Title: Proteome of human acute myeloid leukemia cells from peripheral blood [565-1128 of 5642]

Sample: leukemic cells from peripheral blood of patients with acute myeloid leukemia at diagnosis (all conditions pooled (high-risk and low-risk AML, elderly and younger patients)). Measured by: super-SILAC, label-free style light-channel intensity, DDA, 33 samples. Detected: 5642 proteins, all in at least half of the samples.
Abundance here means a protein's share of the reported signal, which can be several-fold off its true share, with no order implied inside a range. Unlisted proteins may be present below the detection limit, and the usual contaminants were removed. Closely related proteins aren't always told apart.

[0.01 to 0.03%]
* AARS1 Alanine--tRNA ligase, cytoplasmic
* ABCE1 ATP-binding cassette sub-family E member 1
* ABHD10 Palmitoyl-protein thioesterase ABHD10, mitochondrial
* ABHD14B Putative protein-lysine deacylase ABHD14B
* ABRACL Costars family protein ABRACL
* ACADM Medium-chain specific acyl-CoA dehydrogenase, mitochondrial
* ACIN1 Apoptotic chromatin condensation inducer in the nucleus
* ACSL1 Long-chain-fatty-acid--CoA ligase 1
* ACTL6A Actin-like protein 6A
* ACTR1A Alpha-centractin
* ADA2 Adenosine deaminase 2
* ADAR Double-stranded RNA-specific adenosine deaminase
* ADH5 Alcohol dehydrogenase class-3
* ADSL Adenylosuccinate lyase
* ADSS2 Adenylosuccinate synthetase isozyme 2
* AFG3L2 Mitochondrial inner membrane m-AAA protease component AFG3L2
* AGPS Alkyldihydroxyacetonephosphate synthase, peroxisomal
* AHSA1 Activator of 90 kDa heat shock protein ATPase homolog 1
* AIFM1 Apoptosis-inducing factor 1, mitochondrial
* AIP AH receptor-interacting protein
* AK3 GTP:AMP phosphotransferase AK3, mitochondrial
* AKR1A1 Aldo-keto reductase family 1 member A1
* AKR1B1 Aldo-keto reductase family 1 member B1
* AKR7A2 Aflatoxin B1 aldehyde reductase member 2
* ALDH1B1 Aldehyde dehydrogenase X, mitochondrial
* ALDH2 Aldehyde dehydrogenase, mitochondrial
* ALDH9A1 4-trimethylaminobutyraldehyde dehydrogenase
* ALYREF THO complex subunit 4
* ANPEP Aminopeptidase N
* AP1B1 AP-1 complex subunit beta-1
* APBB1IP Amyloid beta A4 precursor protein-binding family B member 1-interacting protein
* APEH Acylamino-acid-releasing enzyme
* APOBR Apolipoprotein B receptor
* ARCN1 Coatomer subunit delta
* ARHGAP4 Rho GTPase-activating protein 4
* ARHGAP45 Rho GTPase-activating protein 45
* ARHGEF1 Rho guanine nucleotide exchange factor 1
* ARHGEF2 Rho guanine nucleotide exchange factor 2
* ARHGEF6 Rho guanine nucleotide exchange factor 6
* ARL6IP5 PRA1 family protein 3
* ARL8B ADP-ribosylation factor-like protein 8B
* ASAH1 Acid ceramidase
* ATAD3A ATPase family AAA domain-containing protein 3A
* ATP5F1D ATP synthase F(1) complex subunit delta, mitochondrial
* ATP5MF ATP synthase F(0) complex subunit f, mitochondrial
* ATP5MG ATP synthase F(0) complex subunit g, mitochondrial
* ATP5MK ATP synthase F(0) complex subunit k, mitochondrial
* ATP5PB ATP synthase peripheral stalk subunit b, mitochondrial
* ATP6V1B2 V-type proton ATPase subunit B, brain isoform
* BANF1 Barrier-to-autointegration factor
* BASP1 Brain acid soluble protein 1
* BAX Apoptosis regulator BAX
* BCAS2 Pre-mRNA-splicing factor SPF27
* BCLAF1 Bcl-2-associated transcription factor 1
* BID BH3-interacting domain death agonist
* BLM RecQ-like DNA helicase BLM
* BLVRB Flavin reductase (NADPH)
* BTF3 Transcription factor BTF3
* BUB3 Mitotic checkpoint protein BUB3
* CACYBP Calcyclin-binding protein
* CAD Multifunctional protein CAD
* CAPN2 Calpain-2 catalytic subunit
* CAPRIN1 Caprin-1
* CAPZA2 F-actin-capping protein subunit alpha-2
* CBR1 Carbonyl reductase [NADPH] 1
* CBX5 Chromobox protein homolog 5
* CCAR1 Cell division cycle and apoptosis regulator protein 1
* CD44 CD44 antigen
* CD74 HLA class II histocompatibility antigen gamma chain
* CDC5L Cell division cycle 5-like protein
* CELF2 CUGBP Elav-like family member 2
* CES1 Liver carboxylesterase 1
* CHCHD3 MICOS complex subunit MIC19
* CHERP Calcium homeostasis endoplasmic reticulum protein
* CKAP4 Cytoskeleton-associated protein 4
* CKAP5 Cytoskeleton-associated protein 5
* CLC Galectin-10
* CLINT1 Clathrin interactor 1
* CLTA Clathrin light chain A
* CNDP2 Cytosolic non-specific dipeptidase
* CNN2 Calponin-2
* CNOT1 CCR4-NOT transcription complex subunit 1
* CNPY2 Protein canopy homolog 2
* CNPY3 Protein canopy homolog 3
* COLGALT1 Procollagen galactosyltransferase 1
* COPE Coatomer subunit epsilon
* COPS4 COP9 signalosome complex subunit 4
* CORO1B Coronin-1B
* CORO1C Coronin-1C
* CORO7 Coronin-7
* COX5A Cytochrome c oxidase subunit 5A, mitochondrial
* COX5B Cytochrome c oxidase subunit 5B, mitochondrial
* COX6B1 Cytochrome c oxidase subunit 6B1
* COX6C Cytochrome c oxidase subunit 6C
* COX7A2 Cytochrome c oxidase subunit 7A2, mitochondrial
* CPNE3 Copine-3
* CPPED1 Serine/threonine-protein phosphatase CPPED1
* CPT2 Carnitine O-palmitoyltransferase 2, mitochondrial
* CREG1 Protein CREG1
* CSK Tyrosine-protein kinase CSK
* CSNK2A1/CSNK2A3 Casein kinase II subunit alpha
* CTBP1 C-terminal-binding protein 1
* CTSA Lysosomal protective protein
* CTSB Cathepsin B
* CTSS Cathepsin S
* CTSZ Cathepsin Z
* CYC1 Cytochrome c1, heme protein, mitochondrial
* CYCS Cytochrome c
* CYRIB CYFIP-related Rac1 interactor B
* DAD1 Dolichyl-diphosphooligosaccharide--protein glycosyltransferase subunit DAD1
* DARS2 Aspartate--tRNA ligase, mitochondrial
* DBNL Drebrin-like protein
* DCPS m7GpppX diphosphatase
* DCTN1 Dynactin subunit 1
* DCTN2 Dynactin subunit 2
* DDX23 Probable ATP-dependent RNA helicase DDX23
* DDX39A ATP-dependent RNA helicase DDX39A
* DDX42 ATP-dependent RNA helicase DDX42
* DDX46 Probable ATP-dependent RNA helicase DDX46
* DDX6 Probable ATP-dependent RNA helicase DDX6
* DECR1 2,4-dienoyl-CoA reductase [(3E)-enoyl-CoA-producing], mitochondrial
* DHRS7 Dehydrogenase/reductase SDR family member 7
* DIABLO Diablo IAP-binding mitochondrial protein
* DKC1 H/ACA ribonucleoprotein complex subunit DKC1
* DLAT Dihydrolipoyllysine-residue acetyltransferase component of pyruvate dehydrogenase complex, mitochondrial
* DLST Dihydrolipoyllysine-residue succinyltransferase component of 2-oxoglutarate dehydrogenase complex, mitochondrial
* DNAJC13 DnaJ homolog subfamily C member 13
* DNAJC8 DnaJ homolog subfamily C member 8
* DNM1L Dynamin-1-like protein
* DNM2 Dynamin-2
* DPP3 Dipeptidyl peptidase 3
* DPP7 Dipeptidyl peptidase 2
* ECI1 Enoyl-CoA delta isomerase 1, mitochondrial
* EDC4 Enhancer of mRNA-decapping protein 4
* EFHD2 EF-hand domain-containing protein D2
* EHD1 EH domain-containing protein 1
* EIF1 Eukaryotic translation initiation factor 1
* EIF2S1 Eukaryotic translation initiation factor 2 subunit 1
* EIF2S3/EIF2S3B Eukaryotic translation initiation factor 2 subunit 3
* EIF3D Eukaryotic translation initiation factor 3 subunit D
* EIF3E Eukaryotic translation initiation factor 3 subunit E
* EIF3F Eukaryotic translation initiation factor 3 subunit F
* EIF3H Eukaryotic translation initiation factor 3 subunit H
* EIF3I Eukaryotic translation initiation factor 3 subunit I
* EIF3K Eukaryotic translation initiation factor 3 subunit K
* EIF3L Eukaryotic translation initiation factor 3 subunit L
* EIF3M Eukaryotic translation initiation factor 3 subunit M
* EIF4A2 Eukaryotic initiation factor 4A-II
* EIF4G1 Eukaryotic translation initiation factor 4 gamma 1
* EIF6 Eukaryotic translation initiation factor 6
* ELMO1 Engulfment and cell motility protein 1
* EPX Eosinophil peroxidase
* ERLIN1 Erlin-1
* ERO1A ERO1-like protein alpha
* ERP44 Endoplasmic reticulum resident protein 44
* ESD S-formylglutathione hydrolase
* ETHE1 Persulfide dioxygenase ETHE1, mitochondrial
* EWSR1 RNA-binding protein EWS
* F13A1 Coagulation factor XIII A chain
* FAM98B Protein FAM98B
* FARSA Phenylalanine--tRNA ligase alpha subunit
* FARSB Phenylalanine--tRNA ligase beta subunit
* FAU Ubiquitin-like FUBI-ribosomal protein eS30 fusion protein
* FDPS Farnesyl pyrophosphate synthase
* FEN1 Flap endonuclease 1
* FKBP1A Peptidyl-prolyl cis-trans isomerase FKBP1A
* FKBP3 Peptidyl-prolyl cis-trans isomerase FKBP3
* FKBP4 Peptidyl-prolyl cis-trans isomerase FKBP4
* FKBP5 Peptidyl-prolyl cis-trans isomerase FKBP5
* FLII Protein flightless-1 homolog
* FLOT1 Flotillin-1
* FLOT2 Flotillin-2
* FMNL1 Formin-like protein 1
* FSCN1 Fascin
* FTH1 Ferritin heavy chain
* G3BP1 Ras GTPase-activating protein-binding protein 1
* GAA Lysosomal alpha-glucosidase
* GAR1 H/ACA ribonucleoprotein complex subunit 1
* GARS1 Glycine--tRNA ligase
* GART Trifunctional purine biosynthetic protein adenosine-3
* GBE1 1,4-alpha-glucan-branching enzyme
* GCN1 Stalled ribosome sensor GCN1
* GET3 ATPase GET3
* GGH Gamma-glutamyl hydrolase
* GLB1 Beta-galactosidase
* GLG1 Golgi apparatus protein 1
* GLO1 Lactoylglutathione lyase
* GLOD4 Glyoxalase domain-containing protein 4
* GMPS GMP synthase [glutamine-hydrolyzing]
* GNB2 Guanine nucleotide-binding protein G(I)/G(S)/G(T) subunit beta-2
* GNS N-acetylglucosamine-6-sulfatase
* GPD2 Glycerol-3-phosphate dehydrogenase, mitochondrial
* GRB2 Growth factor receptor-bound protein 2
* GRHPR Glyoxylate reductase/hydroxypyruvate reductase
* GRK2 Beta-adrenergic receptor kinase 1
* GSPT1 Eukaryotic peptide chain release factor GTP-binding subunit ERF3A
* GUSB Beta-glucuronidase
* H1-0 Histone H1.0
* HCFC1 Host cell factor 1
* HDAC1 Histone deacetylase 1
* HDLBP Vigilin
* HEXA Beta-hexosaminidase subunit alpha
* HINT1 Adenosine 5'-monophosphoramidase HINT1
* HLA-B HLA class I histocompatibility antigen, B alpha chain
* HLA-DRB1 HLA class II histocompatibility antigen, DRB1 beta chain
* HM13 Signal peptide peptidase
* HNRNPH2 Heterogeneous nuclear ribonucleoprotein H2
* HPRT1 Hypoxanthine-guanine phosphoribosyltransferase
* HSD17B12 Very-long-chain 3-oxoacyl-CoA reductase
* HSPH1 Heat shock protein 105 kDa
* HUWE1 E3 ubiquitin-protein ligase HUWE1
* IARS1 Isoleucine--tRNA ligase, cytoplasmic
* IARS2 Isoleucine--tRNA ligase, mitochondrial
* IDH3A Isocitrate dehydrogenase [NAD] subunit alpha, mitochondrial
* IGF2R Cation-independent mannose-6-phosphate receptor
* IGHG1 Immunoglobulin gamma-1 heavy chain
* INPP5D Phosphatidylinositol 3,4,5-trisphosphate 5-phosphatase 1
* IPO7 Importin-7
* ITGAL Integrin alpha-L
* ITGB1 Integrin beta-1
* IVD Isovaleryl-CoA dehydrogenase, mitochondrial
* KCNAB2 Voltage-gated potassium channel subunit beta-2
* KDM1A Lysine-specific histone demethylase 1A
* KIF5B Kinesin-1 heavy chain
* KPNA4 Importin subunit alpha-3
* KTN1 Kinectin
* LAMP1 Lysosome-associated membrane glycoprotein 1
* LAMTOR1 Ragulator complex protein LAMTOR1
* LARS1 Leucine--tRNA ligase, cytoplasmic
* LASP1 LIM and SH3 domain protein 1
* LETM1 Mitochondrial proton/calcium exchanger protein
* LMAN1 Protein ERGIC-53
* LNPEP Leucyl-cystinyl aminopeptidase
* LPP Lipoma-preferred partner
* LRRFIP1 Leucine-rich repeat flightless-interacting protein 1
* LSM2 U6 snRNA-associated Sm-like protein LSm2
* LSM8 U6 snRNA-associated Sm-like protein LSm8
* LSP1 Lymphocyte-specific protein 1
* LUC7L2 Putative RNA-binding protein Luc7-like 2
* LYN Tyrosine-protein kinase Lyn
* LYPLA1 Acyl-protein thioesterase 1
* MACF1 Microtubule-actin cross-linking factor 1, isoforms 1/2/3/4/5
* MAGOHB Protein mago nashi homolog 2
* MANF Mesencephalic astrocyte-derived neurotrophic factor
* MAP2K1 Dual specificity mitogen-activated protein kinase kinase 1
* MAPK1 Mitogen-activated protein kinase 1
* MAPK14 Mitogen-activated protein kinase 14
* MAPRE1 Microtubule-associated protein RP/EB family member 1
* MAT2A S-adenosylmethionine synthase isoform type-2
* MBNL1 Muscleblind-like protein 1
* MBOAT7 Membrane-bound acylglycerophosphatidylinositol O-acyltransferase MBOAT7
* MGST1 Microsomal glutathione S-transferase 1
* MLEC Malectin
* MOGS Mannosyl-oligosaccharide glucosidase
* MTA2 Metastasis-associated protein MTA2
* MTCH2 Mitochondrial carrier homolog 2
* MTDH Protein LYRIC
* MTPN Myotrophin
* MTREX Exosome RNA helicase MTR4
* MTSS2 Protein MTSS 2
* MVP Major vault protein
* MYBBP1A Myb-binding protein 1A
* MYDGF Myeloid-derived growth factor
* MYH14 Myosin-14
* MYO18A Unconventional myosin-XVIIIa
* NACA Nascent polypeptide-associated complex subunit alpha
* NAGK N-acetyl-D-glucosamine kinase
* NAMPT Nicotinamide phosphoribosyltransferase
* NANS N-acetylneuraminate-9-phosphate synthase
* NAP1L1 Nucleosome assembly protein 1-like 1
* NAP1L4 Nucleosome assembly protein 1-like 4
* NAPRT Nicotinate phosphoribosyltransferase
* NARS1 Asparagine--tRNA ligase, cytoplasmic
* NAT10 RNA cytidine acetyltransferase
* NBEA Neurobeachin
* NCBP1 Nuclear cap-binding protein subunit 1
* NCF1/NCF1B/NCF1C Neutrophil cytosol factor 1
* NCF2 Neutrophil cytosol factor 2
* NDUFA10 NADH dehydrogenase [ubiquinone] 1 alpha subcomplex subunit 10, mitochondrial
* NDUFA4 Cytochrome c oxidase subunit NDUFA4
* NDUFA9 NADH dehydrogenase [ubiquinone] 1 alpha subcomplex subunit 9, mitochondrial
* NDUFS3 NADH dehydrogenase [ubiquinone] iron-sulfur protein 3, mitochondrial
* NDUFV1 NADH dehydrogenase [ubiquinone] flavoprotein 1, mitochondrial
* NHERF1 Na(+)/H(+) exchange regulatory cofactor NHE-RF1
* NHP2 H/ACA ribonucleoprotein complex subunit 2
* NOMO2/NOMO3 BOS complex subunit NOMO2
* NPC2 NPC intracellular cholesterol transporter 2
* NPEPPS Puromycin-sensitive aminopeptidase
* NSUN2 RNA cytosine C(5)-methyltransferase NSUN2
* NUCB1 Nucleobindin-1
* NUCB2 Nucleobindin-2
* NUDT5 ADP-sugar pyrophosphatase
* NUP133 Nuclear pore complex protein Nup133
* NUP155 Nuclear pore complex protein Nup155
* NUP160 Nuclear pore complex protein Nup160
* NUP93 Nuclear pore complex protein Nup93
* NUP98 Nuclear pore complex protein Nup98-Nup96
* NUTF2 Nuclear transport factor 2
* OLA1 Obg-like ATPase 1
* OPA1 Dynamin-like GTPase OPA1, mitochondrial
* OSTF1 Osteoclast-stimulating factor 1
* OTUB1 Ubiquitin thioesterase OTUB1
* P0DOX7 Immunoglobulin kappa light chain
* PAFAH1B1 Platelet-activating factor acetylhydrolase IB subunit beta
* PAFAH1B2 Platelet-activating factor acetylhydrolase IB subunit alpha2
* PAK2 Serine/threonine-protein kinase PAK 2
* PCMT1 Protein-L-isoaspartate(D-aspartate) O-methyltransferase
* PDCD11 Protein RRP5 homolog
* PDCD6 Programmed cell death protein 6
* PDHB Pyruvate dehydrogenase E1 component subunit beta, mitochondrial
* PDLIM1 PDZ and LIM domain protein 1
* PDS5A Sister chromatid cohesion protein PDS5 homolog A
* PECAM1 Platelet endothelial cell adhesion molecule
* PEPD Xaa-Pro dipeptidase
* PF4 Platelet factor 4
* PFKP ATP-dependent 6-phosphofructokinase, platelet type
* PGLS 6-phosphogluconolactonase
* PGM1 Phosphoglucomutase-1
* PITRM1 Presequence protease, mitochondrial
* PML Protein PML
* PNN Pinin
* POLR2B DNA-directed RNA polymerase II subunit RPB2
* PPBP Platelet basic protein
* PPM1G Protein phosphatase 1G
* PPP2CA Serine/threonine-protein phosphatase 2A catalytic subunit alpha isoform
* PPT1 Palmitoyl-protein thioesterase 1
* PRCP Lysosomal Pro-X carboxypeptidase
* PRDX4 Peroxiredoxin-4
* PREP Prolyl endopeptidase
* PRG2 Bone marrow proteoglycan
* PRKAR1A cAMP-dependent protein kinase type I-alpha regulatory subunit
* PRKCB Protein kinase C beta type
* PRKCD Protein kinase C delta type
* PRMT1 Protein arginine N-methyltransferase 1
* PRPF4 U4/U6 small nuclear ribonucleoprotein Prp4
* PRPF40A Pre-mRNA-processing factor 40 homolog A
* PRPF6 Pre-mRNA-processing factor 6
* PRPS1 Ribose-phosphate pyrophosphokinase 1
* PRRC2A Protein PRRC2A
* PSIP1 PC4 and SFRS1-interacting protein
* PSMA3 Proteasome subunit alpha type-3
* PSMB1 Proteasome subunit beta type-1
* PSMB2 Proteasome subunit beta type-2
* PSMB3 Proteasome subunit beta type-3
* PSMB8 Proteasome subunit beta type-8
* PSMC1 26S proteasome regulatory subunit 4
* PSMC2 26S proteasome regulatory subunit 7
* PSMC3 26S proteasome regulatory subunit 6A
* PSMC4 26S proteasome regulatory subunit 6B
* PSMC5 26S proteasome regulatory subunit 8
* PSMC6 26S proteasome regulatory subunit 10B
* PSMD1 26S proteasome non-ATPase regulatory subunit 1
* PSMD12 26S proteasome non-ATPase regulatory subunit 12
* PSMD13 26S proteasome non-ATPase regulatory subunit 13
* PSMD2 26S proteasome non-ATPase regulatory subunit 2
* PSMD3 26S proteasome non-ATPase regulatory subunit 3
* PSMD4 26S proteasome non-ATPase regulatory subunit 4
* PSMD6 26S proteasome non-ATPase regulatory subunit 6
* PSMD7 26S proteasome non-ATPase regulatory subunit 7
* PSPC1 Paraspeckle component 1
* PUF60 Poly(U)-binding-splicing factor PUF60
* QARS1 Glutamine--tRNA ligase
* RAB10 Ras-related protein Rab-10
* RAB1B Ras-related protein Rab-1B
* RAB21 Ras-related protein Rab-21
* RAB27A Ras-related protein Rab-27A
* RAB2A Ras-related protein Rab-2A
* RAB32 Ras-related protein Rab-32
* RAB3D Ras-related protein Rab-3D
* RAB5C Ras-related protein Rab-5C
* RAB6A Ras-related protein Rab-6A
* RAD21 Double-strand-break repair protein rad21 homolog
* RAD23B UV excision repair protein RAD23 homolog B
* RAD50 DNA repair protein RAD50
* RANBP2 E3 SUMO-protein ligase RanBP2
* RANGAP1 Ran GTPase-activating protein 1
* RARS1 Arginine--tRNA ligase, cytoplasmic
* RAVER1 Ribonucleoprotein PTB-binding 1
* RBBP7 Histone-binding protein RBBP7
* RBM14 RNA-binding protein 14
* RBM25 RNA-binding protein 25
* RBM39 RNA-binding protein 39
* RBM8A RNA-binding protein 8A
* RCC1 Regulator of chromosome condensation
* RECQL ATP-dependent DNA helicase Q1
* RNASE2 Non-secretory ribonuclease
* RNASE3 Eosinophil cationic protein
* RNASET2 Ribonuclease T2
* RNF213 E3 ubiquitin-protein ligase RNF213
* RNPEP Aminopeptidase B
* RO60 RNA-binding protein RO60
* RPA2 Replication protein A 32 kDa subunit
* RPL15 Large ribosomal subunit protein eL15
* RPL19 Large ribosomal subunit protein eL19
* RPL28 Large ribosomal subunit protein eL28
* RPL29 Large ribosomal subunit protein eL29
* RPL31 Large ribosomal subunit protein eL31
* RPL32 Large ribosomal subunit protein eL32
* RPL34 Large ribosomal subunit protein eL34
* RPL35 Large ribosomal subunit protein uL29
* RPL35A Large ribosomal subunit protein eL33
* RPL36 Large ribosomal subunit protein eL36
* RPL36AL Ribosomal protein eL42-like
* RPL37A Large ribosomal subunit protein eL43
* RPL38 Large ribosomal subunit protein eL38
* RPS15 Small ribosomal subunit protein uS19
* RPS19 Small ribosomal subunit protein eS19
* RPS21 Small ribosomal subunit protein eS21
* RPS24 Small ribosomal subunit protein eS24
* RPS28 Small ribosomal subunit protein eS28
* RPS6KA1 Ribosomal protein S6 kinase alpha-1
* RRBP1 Ribosome-binding protein 1
* RSL1D1 Ribosomal L1 domain-containing protein 1
* RTN3 Reticulon-3
* RTRAF RNA transcription, translation and transport factor protein
* RUFY1 RUN and FYVE domain-containing protein 1
* S100A10 Protein S100-A10
* S100A6 Protein S100-A6
* SACM1L Phosphatidylinositol-3-phosphatase SAC1
* SAE1 SUMO-activating enzyme subunit 1
* SAP18 Histone deacetylase complex subunit SAP18
* SARNP SAP domain-containing ribonucleoprotein
* SARS1 Serine--tRNA ligase, cytoplasmic
* SART3 Spliceosome associated factor 3, U4/U6 recycling protein
* SCCPDH Saccharopine dehydrogenase-like oxidoreductase
* SCP2 Sterol carrier protein 2
* SDHB Succinate dehydrogenase [ubiquinone] iron-sulfur subunit, mitochondrial
* SEC13 Protein SEC13 homolog
* SEC22B Vesicle-trafficking protein SEC22b
* SEC31A Protein transport protein Sec31A
* SEC61A1/SEC61A2 Protein transport protein Sec61 subunit alpha isoform 1
* SEPTIN6 Septin-6
* SEPTIN9 Septin-9
* SERPINA3 Alpha-1-antichymotrypsin
* SERPINB9 Serpin B9
* SF1 Splicing factor 1
* SF3B4 Splicing factor 3B subunit 4
* SFN 14-3-3 protein sigma
* SFXN3 Sideroflexin-3
* SH3BGRL Adapter SH3BGRL
* SHOX2 Short stature homeobox protein 2
* SKP1 S-phase kinase-associated protein 1
* SLC25A1 Tricarboxylate transport protein, mitochondrial
* SLC25A11 Mitochondrial 2-oxoglutarate/malate carrier protein
* SLC25A20 Mitochondrial carnitine/acylcarnitine carrier protein
* SLC25A24 Mitochondrial adenyl nucleotide antiporter SLC25A24
* SLC3A2 Amino acid transporter heavy chain SLC3A2
* SLC4A1 Band 3 anion transport protein
* SLC4A2 Anion exchange protein 2
* SLIRP SRA stem-loop-interacting RNA-binding protein, mitochondrial
* SMARCA2 SWI/SNF-related matrix-associated actin-dependent regulator of chromatin subfamily A member 2
* SMARCD2 SWI/SNF-related matrix-associated actin-dependent regulator of chromatin subfamily D member 2
* SMARCE1 SWI/SNF-related matrix-associated actin-dependent regulator of chromatin subfamily E member 1
* SMCHD1 Structural maintenance of chromosomes flexible hinge domain-containing protein 1
* SMU1 WD40 repeat-containing protein SMU1
* SNRPA U1 small nuclear ribonucleoprotein A
* SNRPA1 U2 small nuclear ribonucleoprotein A'
* SNRPC U1 small nuclear ribonucleoprotein C
* SNRPD1 Small nuclear ribonucleoprotein Sm D1
* SNRPE Small nuclear ribonucleoprotein E
* SNRPF Small nuclear ribonucleoprotein F
* SNRPG/SNRPGP15 Small nuclear ribonucleoprotein G
* SNU13 NHP2-like protein 1
* SNW1 SNW domain-containing protein 1
* SNX2 Sorting nexin-2
* SNX3 Sorting nexin-3
* SOD1 Superoxide dismutase [Cu-Zn]
* SRI Sorcin
* SRP68 Signal recognition particle subunit SRP68
* SRP72 Signal recognition particle subunit SRP72
* SRP9 Signal recognition particle 9 kDa protein
* SRPRB Signal recognition particle receptor subunit beta
* SRRM1 Serine/arginine repetitive matrix protein 1
* SRRM2 Serine/arginine repetitive matrix protein 2
* SRSF6 Serine/arginine-rich splicing factor 6
* SRSF9 Serine/arginine-rich splicing factor 9
* SSBP1 Single-stranded DNA-binding protein, mitochondrial
* SSR1 Translocon-associated protein subunit alpha
* SSR4 Translocon-associated protein subunit delta
* ST13/ST13P5 Hsc70-interacting protein
* STAG2 Cohesin subunit SA-2
* STAT1 Signal transducer and activator of transcription 1-alpha/beta
* STAT3 Signal transducer and activator of transcription 3
* STING1 Stimulator of interferon genes protein
* STMN1 Stathmin
* STOML2 Stomatin-like protein 2, mitochondrial
* STRAP Serine-threonine kinase receptor-associated protein
* STT3A Dolichyl-diphosphooligosaccharide--protein glycosyltransferase subunit STT3A
* STT3B Dolichyl-diphosphooligosaccharide--protein glycosyltransferase subunit STT3B
* STXBP2 Syntaxin-binding protein 2
* SUCLA2 Succinate--CoA ligase [ADP-forming] subunit beta, mitochondrial
* SUCLG1 Succinate--CoA ligase [ADP/GDP-forming] subunit alpha, mitochondrial
* SUCLG2 Succinate--CoA ligase [GDP-forming] subunit beta, mitochondrial
* SUMO2 Small ubiquitin-related modifier 2
* SUPT5H Transcription elongation factor SPT5
* SURF4 Surfeit locus protein 4
* SYK Tyrosine-protein kinase SYK
* SYNE1 Nesprin-1
* TAF15 TATA-binding protein-associated factor 2N
* TARDBP TAR DNA-binding protein 43
* TARS1 Threonine--tRNA ligase 1, cytoplasmic
* TBCA Tubulin-specific chaperone A
* TBXAS1 Thromboxane-A synthase
* TCEA1 Transcription elongation factor A protein 1
* TCERG1 Transcription elongation regulator 1
* TECR Very-long-chain enoyl-CoA reductase
* TFAM Transcription factor A, mitochondrial
* TFRC Transferrin receptor protein 1
* THOC2 THO complex subunit 2
* THRAP3 Thyroid hormone receptor-associated protein 3
* TMED10 Transmembrane emp24 domain-containing protein 10
* TMED2 Transmembrane emp24 domain-containing protein 2
* TMED7/TICAM2 Transmembrane emp24 domain-containing protein 7
* TMED9 Transmembrane emp24 domain-containing protein 9
* TMOD3 Tropomodulin-3
* TMSB4X Thymosin beta-4
* TMT1A Thiol S-methyltransferase TMT1A
* TMX1 Thioredoxin-related transmembrane protein 1
* TNPO1 Transportin-1
* TOMM70 Mitochondrial import receptor subunit TOM70
* TOR1AIP1 Torsin-1A-interacting protein 1
* TPP2 Tripeptidyl-peptidase 2
* TPT1 Translationally-controlled tumor protein
* TRAP1 Heat shock protein 75 kDa, mitochondrial
* TRIM25 E3 ubiquitin/ISG15 ligase TRIM25
* TRIM4 E3 ubiquitin-protein ligase TRIM4
* TSN Translin
* TSNAX Translin-associated protein X
* TSPO Translocator protein
* TTLL12 Tubulin--tyrosine ligase-like protein 12
* TUBA4A Tubulin alpha-4A chain
* TUBB6 Tubulin beta-6 chain
* TXNL1 Thioredoxin-like protein 1
* TXNRD1 Thioredoxin reductase 1, cytoplasmic
* TYMP Thymidine phosphorylase
* U2SURP U2 snRNP-associated SURP motif-containing protein
* UBA2 SUMO-activating enzyme subunit 2
* UBE2I SUMO-conjugating enzyme UBC9
* UBE2L3 Ubiquitin-conjugating enzyme E2 L3
* UBE2V1 Ubiquitin-conjugating enzyme E2 variant 1
* UBR4 E3 ubiquitin-protein ligase UBR4
* UBTF Nucleolar transcription factor 1
* UPF1 Regulator of nonsense transcripts 1
* UQCRB Cytochrome b-c1 complex subunit 7
* UQCRFS1/UQCRFS1P1 Cytochrome b-c1 complex subunit Rieske, mitochondrial
* UQCRH Cytochrome b-c1 complex subunit 6, mitochondrial
* USO1 General vesicular transport factor p115
* USP14 Ubiquitin carboxyl-terminal hydrolase 14
* USP5 Ubiquitin carboxyl-terminal hydrolase 5
* USP7 Ubiquitin carboxyl-terminal hydrolase 7
* VAPA Vesicle-associated membrane protein-associated protein A
* VASP Vasodilator-stimulated phosphoprotein
* VAT1 Synaptic vesicle membrane protein VAT-1 homolog
* VPS11 Vacuolar protein sorting-associated protein 11 homolog
* VPS13C Intermembrane lipid transfer protein VPS13C
* VPS29 Vacuolar protein sorting-associated protein 29
* VPS4B Vacuolar protein sorting-associated protein 4B
* VRK1 Serine/threonine-protein kinase VRK1
* WARS1 Tryptophan--tRNA ligase, cytoplasmic
* XPNPEP1 Xaa-Pro aminopeptidase 1
* XRN2 5'-3' exoribonuclease 2
* YARS1 Tyrosine--tRNA ligase, cytoplasmic
* YBX1 Y-box-binding protein 1
* ZYX Zyxin